# XP_020934123.1 (trypsinogen isoform X1), Sus scrofa

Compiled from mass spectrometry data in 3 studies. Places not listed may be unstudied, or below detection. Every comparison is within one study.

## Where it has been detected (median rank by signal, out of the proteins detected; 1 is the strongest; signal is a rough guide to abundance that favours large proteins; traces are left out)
* lung upper lobe	rank 52 of 2900 (1 study)
* lung lower lobe	rank 55 of 3200 (1 study)
* lung	rank 82 of 2400 (1 study)
* heart left ventricle	rank 210 of 1300 (1 study)